# Felis catus ECHS1 Enoyl-CoA hydratase, short chain 1

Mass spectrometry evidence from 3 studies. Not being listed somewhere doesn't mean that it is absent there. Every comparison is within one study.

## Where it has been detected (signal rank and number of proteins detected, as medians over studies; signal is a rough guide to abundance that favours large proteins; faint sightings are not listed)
• heart: #75 of 530 (1 study)
• oocytes: #370 of 3200 (1 study)
• skeletal muscle: #370 of 2100 (1 study)
• adipose tissue: #210 of 350 (1 study)
• connective tissue: #870 of 1800 (1 study)